Title: KCNAB2 (Voltage-gated potassium channel subunit beta-2) in Homo sapiens (entries 1 to 198 of 397)

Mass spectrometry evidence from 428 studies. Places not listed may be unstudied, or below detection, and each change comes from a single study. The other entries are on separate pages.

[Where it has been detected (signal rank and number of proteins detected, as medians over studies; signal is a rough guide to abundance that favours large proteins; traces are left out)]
  CD8+ T cell clones | no. 300 of 2800 (1 study)
  memory T cells | no. 480 of 5500 (1 study)
  SK-MEL-239 cells | no. 450 of 4700 (1 study)
  dentate gyrus | no. 510 of 4900 (1 study)
  K029A cells | no. 590 of 6600 (1 study)
  naive T cells | no. 570 of 5400 (1 study)
  premotor cortex | no. 490 of 3700 (1 study)
  peripheral blood leukocytes | no. 510 of 4100 (1 study)
  leukemic stem/progenitor cells | no. 720 of 7800 (1 study)
  CD3+ T cells | no. 470 of 3100 (1 study)
  regulatory T cells | no. 470 of 3100 (1 study)
  temporal cortex | no. 590 of 4800 (2 studies, 560 to 610)
  monocytes (Homo sapiens with Zika virus) | no. 490 of 2800 (1 study)
  mobilized peripheral blood CD34+ cells | no. 850 of 8300 (1 study)
  conventional CD4+ T cells | no. 510 of 3000 (1 study)
  CD4+CCR6+ T cells | no. 670 of 5000 (1 study)
  OCI cells | no. 510 of 2900 (1 study)
  OCI-AML3 cells | no. 690 of 5100 (2 studies, 540 to 830)
  Mono-Mac-6 cells | no. 780 of 6000 (1 study)
  HMy2.C1R cells | no. 920 of 7700 (1 study)
  blood neutrophils | no. 650 of 3800 (9 studies, middle half 550 to 1100)
  peripheral blood AML blasts | no. 790 of 5500 (1 study)
  MM6 cells | no. 830 of 5900 (1 study)
  THP-1 macrophages | no. 760 of 4900 (9 studies, middle half 720 to 990)
  prefrontal cortex | no. 780 of 5000 (2 studies, 760 to 790)
  OPM-2 cells | no. 1000 of 8100 (1 study)
  lymphoma cell lines | no. 1100 of 9100 (1 study)
  SKM-1 cells | no. 920 of 6000 (1 study)
  vertebra | no. 910 of 5700 (1 study)
  CD34+ hematopoietic stem/progenitor cells | no. 1000 of 7000 (1 study)
  sensorimotor cortex | no. 690 of 3200 (1 study)
  pelvis | no. 900 of 5400 (1 study)
  frontal cortex | no. 740 of 3700 (5 studies, 620 to 1100)
  CD4+ CAR-T cells | no. 880 of 5100 (1 study)
  CD34+ bone marrow cells | no. 800 of 4100 (1 study)
  PL-21 cells | no. 960 of 5700 (1 study)
  Jurkat cells | no. 970 of 5900 (18 studies, middle half 840 to 1300)
  CD8+ CAR-T cells | no. 1000 of 6400 (1 study)
  brainstem | no. 810 of 4000 (1 study)
  vertebral bone marrow | no. 360 of 760 (1 study)
  U937 cells | no. 980 of 5800 (5 studies, 820 to 1300)
  AML cells | no. 990 of 5800 (4 studies, 570 to 1300)
  microglia | no. 1100 of 7200 (1 study)
  OCI-AML5 cells | no. 1000 of 5900 (1 study)
  CD8+ T cells | no. 690 of 2600 (3 studies, 430 to 950)
  MV4-11 cells | no. 1100 of 6700 (5 studies, 990 to 2400)
  sputum | no. 680 of 2600 (1 study)
  peripheral blood leukemia cells | no. 1000 of 5600 (3 studies, 950 to 1100)
  intermediate monocytes | no. 870 of 4100 (1 study)
  neutrophils | no. 740 of 2900 (5 studies, 250 to 1100)
  KG-1a cells | no. 1100 of 6000 (1 study)
  UPMM3 cells | no. 780 of 3200 (1 study)
  SK-MEL-28 cells | no. 1200 of 7000 (2 studies)
  T cells | no. 860 of 3700 (7 studies, 390 to 1400)
  parietal cortex | no. 870 of 3700 (1 study)
  PLB-985 cells | no. 1100 of 5900 (1 study)
  perirhinal cortex | no. 1000 of 4900 (1 study)
  low-density neutrophils | no. 840 of 3200 (1 study)
  ME-1 cells | no. 1100 of 5800 (1 study)
  EOL-1 cells | no. 1100 of 5900 (1 study)
  LP-1 cells | no. 1400 of 8100 (1 study)
  circulating osteoprogenitor cells | no. 800 of 2900 (1 study)
  HL-60 cells | no. 1000 of 4600 (6 studies, 840 to 2400)
  NB4 cells | no. 1100 of 4900 (2 studies, 1000 to 1100)
  monocyte-derived macrophages | no. 960 of 3900 (10 studies, middle half 800 to 1300)
  cerebral cortex | no. 1100 of 5500 (5 studies, 720 to 1200)
  occipital cortex | no. 960 of 3800 (1 study)
  bone marrow | no. 970 of 3800 (2 studies, 770 to 1200)
  AML blasts | no. 1200 of 5800 (2 studies, 760 to 1700)
  T2 cells | no. 1100 of 4700 (1 study)
  UPMM2 cells | no. 890 of 3000 (1 study)
  monocytes | no. 880 of 2900 (4 studies, 430 to 1300)
  THP-1 macrophages (Homo sapiens with Vaccinia virus) | no. 1400 of 7200 (1 study)
  iPSC-derived microglia | no. 1200 of 4800 (4 studies, 960 to 1900)
  KG-1 cells | no. 1300 of 6000 (1 study)
  thymus | no. 950 of 3100 (1 study)
  3D bone model | no. 1000 of 3300 (1 study)
  CD4+ T cells | no. 1500 of 7700 (3 studies, 650 to 3500)
  umbilical cord blood | no. 810 of 2200 (1 study)
  pleura | no. 1300 of 5500 (1 study)
  middle temporal gyrus | no. 1000 of 3200 (1 study)
  adipose tissue mast cells | no. 970 of 3000 (1 study)
  skin mast cells | no. 960 of 2900 (1 study)
  amygdala | no. 740 of 1700 (1 study)
  temporal lobe | no. 1100 of 3800 (1 study)
  skull | no. 1200 of 4200 (2 studies, 1100 to 1200)
  white matter | no. 920 of 2600 (5 studies, 810 to 1500)
  vertebra bone marrow | no. 1300 of 5400 (1 study)
  peripheral blood mononuclear cells | no. 1400 of 5900 (5 studies, 940 to 2400)
  skin-derived mast cells | no. 1200 of 4100 (1 study)
  hippocampus | no. 1200 of 4100 (4 studies, 980 to 1600)
  OMM2.5 cells | no. 1100 of 3400 (1 study)
  T-ALL cells | no. 1300 of 4800 (2 studies, 780 to 1800)
  activated CD4+ T cells | no. 1100 of 3400 (1 study)
  lymphoblastoid cells | no. 1100 of 3600 (2 studies, 920 to 1300)
  pelvis bone marrow | no. 1400 of 5500 (1 study)
  QH cells | no. 1100 of 3500 (1 study)
  THP-1 cells | no. 1300 of 4800 (16 studies, middle half 1100 to 1600)
  MUTZ-3 cells | no. 1300 of 4200 (1 study)
  tonsil | no. 1200 of 3600 (2 studies, 1100 to 1200)
  SIG-M5 cells | no. 1500 of 5800 (1 study)
  brain | no. 1400 of 4700 (5 studies, 590 to 2600)
  UPMD2 cells | no. 1100 of 3200 (1 study)
  nasal mucosa | no. 1300 of 4000 (1 study)
  iPSC-derived macrophages | no. 1400 of 4500 (4 studies, 750 to 1700)
  induced regulatory T cells | no. 1200 of 3500 (1 study)
  monocyte-derived mature dendritic cells (Homo sapiens with Human alphaherpesvirus 1) | no. 1300 of 3900 (1 study)
  mature monocyte-derived dendritic cells (Homo sapiens with human herpesvirus 2) | no. 1300 of 3800 (1 study)
  U1 cells (Homo sapiens with Human immunodeficiency virus 1) | no. 1700 of 6400 (1 study)
  MelJuSo cells | no. 1700 of 6700 (1 study)
  ML-2 cells | no. 1600 of 5800 (1 study)
  Purkinje cells | no. 1200 of 3400 (1 study)
  OCI-AML2 cells | no. 1600 of 6100 (1 study)
  MM.1S cells | no. 1600 of 5600 (8 studies, middle half 1300 to 1900)
  NCI-H929 cells | no. 2000 of 8500 (1 study)
  tumor-associated macrophages | no. 1400 of 4700 (2 studies, 1400 to 1500)
  substantia nigra | no. 1500 of 5000 (2 studies, 1400 to 1600)
  MOLM-13 cells | no. 1500 of 4800 (4 studies, 590 to 2200)
  cerebellum | no. 1300 of 3700 (5 studies, 1100 to 1900)
  entorhinal cortex | no. 1500 of 4800 (1 study)
  92-1 cells | no. 1200 of 2900 (1 study)
  SEM cells | no. 2000 of 8100 (1 study)
  Ramos cells | no. 1700 of 5500 (4 studies, 1400 to 1900)
  RPMI-8226 cells | no. 1800 of 6200 (2 studies, 1700 to 1900)
  mature monocyte-derived dendritic cells (Homo sapiens with human herpesvirus 1) | no. 1400 of 3800 (1 study)
  sonicate fluid | no. 1200 of 2700 (1 study)
  CA1 region of hippocampus | no. 1700 of 5300 (1 study)
  carotid atherosclerotic plaque | no. 1500 of 4400 (1 study)
  THP-1 cells (Homo sapiens with Mycobacterium marinum) | no. 1300 of 3100 (1 study)
  SD-1 cells | no. 1800 of 5700 (1 study)
  monocyte-derived mature dendritic cells (Homo sapiens with Human alphaherpesvirus 2) | no. 1500 of 3900 (1 study)
  monocyte-derived mature dendritic cells | no. 1500 of 3900 (1 study)
  macrophages | no. 1500 of 3600 (2 studies, 1000 to 1900)
  HCCLM3 cells | no. 1900 of 5800 (1 study)
  intervertebral disc (Homo sapiens with Mycobacterium tuberculosis) | no. 920 of 1400 (1 study)
  Kasumi-1 cells | no. 1900 of 5900 (1 study)
  mature monocyte-derived dendritic cells | no. 1600 of 3800 (1 study)
  AMO-1 cells | no. 1900 of 5300 (1 study)
  THP-1 cells (Homo sapiens with Semliki Forest virus) | no. 1800 of 4900 (1 study)
  MOLT-4 cells | no. 1900 of 5600 (2 studies, 1400 to 2500)
  HEL cells | no. 1900 of 5500 (1 study)
  olfactory bulb | no. 1400 of 3000 (2 studies, 1400 to 1500)
  kidney | no. 1600 of 3700 (2 studies, 690 to 2500)
  NALM-6 cells | no. 2400 of 8100 (1 study)
  synovial membrane | no. 2300 of 7000 (1 study)
  RS4;11 cells | no. 2200 of 5800 (1 study)
  cultured cancer cells | no. 2600 of 8300 (1 study)
  colon | no. 2000 of 4800 (3 studies, 1200 to 3900)
  MEL202 R625G-DEG cells | no. 2600 of 7900 (1 study)
  chronic lymphocytic leukemia cells | no. 1800 of 3800 (3 studies, 1100 to 2100)
  iPSC-derived midbrain progenitor cells | no. 2400 of 6700 (1 study)
  JJN-3 cells | no. 2800 of 8400 (1 study)
  motor cortex | no. 1700 of 3000 (1 study)
  JeKo-1 cells | no. 2300 of 5500 (1 study)
  melanoma | no. 2400 of 6100 (2 studies, 1700 to 3000)
  dorsolateral prefrontal cortex | no. 1600 of 2800 (1 study)
  ES-2 cells | no. 2200 of 4800 (1 study)
  SUM159PT cells | no. 2300 of 5600 (4 studies, 1400 to 4000)
  lung | no. 2400 of 5800 (5 studies, 1400 to 3200)
  pericytes | no. 2600 of 6500 (1 study)
  RC-K8 cells | no. 2900 of 7800 (1 study)
  uterine fluid | no. 1600 of 2400 (1 study)
  bronchoalveolar lavage fluid | no. 1900 of 3200 (2 studies, 1000 to 2700)
  SCaBER cells | no. 2400 of 5400 (1 study)
  acute myeloid leukemia cells | no. 2200 of 4300 (1 study)
  skull bone marrow | no. 2200 of 4300 (1 study)
  RKO cells | no. 2600 of 5900 (3 studies, 1800 to 4700)
  meninges | no. 1700 of 2400 (1 study)
  LS174T cells | no. 2700 of 6000 (1 study)
  cultured adipocytes | no. 2700 of 6000 (1 study)
  lung tumor | no. 2400 of 4700 (3 studies, 1900 to 2600)
  Burkitt lymphoma tumor | no. 2400 of 4900 (1 study)
  platelets | no. 2100 of 3500 (4 studies, 1500 to 2400)
  HT-1080 cells | no. 3100 of 6900 (2 studies, 2800 to 3400)
  A431 cells | no. 3300 of 7900 (1 study)
  HEL92.1.7 cells | no. 2800 of 5800 (1 study)
  K562 cells | no. 3200 of 7100 (3 studies, 2700 to 4600)
  SW620 cells | no. 3100 of 6800 (3 studies, 2500 to 3400)
  451Lu cells | no. 2400 of 4000 (1 study)
  liver metastasis | no. 3200 of 7000 (1 study)
  colorectal tumor | no. 3900 of 10000 (1 study)
  mesangial cells | no. 3200 of 6800 (1 study)
  cortical organoids | no. 3100 of 6100 (1 study)
  BT-549 cells | no. 3300 of 7000 (1 study)
  breast | no. 3000 of 5900 (1 study)
  HUVEC-CS cells | no. 3100 of 5900 (1 study)
  craniopharyngioma | no. 2900 of 5300 (1 study)
  MDA-MB-231 cells | no. 3200 of 6300 (8 studies, middle half 2100 to 4400)
  diffuse intrinsic pontine glioma cells | no. 2600 of 4100 (1 study)
  liver | no. 3200 of 6300 (2 studies, 2300 to 4100)
  PC-3 cells | no. 3500 of 7600 (3 studies, 2700 to 4200)
  urinary bladder | no. 2700 of 4600 (1 study)
  A549 cells (Homo sapiens with Simian adenovirus Y25 with Severe acute respiratory syndrome coronavirus 2) | no. 3300 of 6400 (1 study)
  UT-7 cells | no. 3100 of 5900 (1 study)
  22Rv1 cells | no. 2900 of 5100 (1 study)
  KM12C cells | no. 3400 of 6800 (1 study)
  bile duct | no. 2800 of 4600 (1 study)
  pericytes (Homo sapiens with Human immunodeficiency virus 1 with Severe acute respiratory syndrome coronavirus 2) | no. 3300 of 6500 (1 study)